== Izumo sperm-egg fusion protein 1 (Izumo1) in Rattus norvegicus [Q6AY06] ==

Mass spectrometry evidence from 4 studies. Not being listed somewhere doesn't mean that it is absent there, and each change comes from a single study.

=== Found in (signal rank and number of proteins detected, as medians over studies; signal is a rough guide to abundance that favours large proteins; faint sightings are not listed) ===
• spermatids — no. 1400 of 4200 (1 study)
• spermatocytes — no. 1500 of 4300 (1 study)
• testis — no. 1800 of 2900 (3 studies, 1100 to 1800)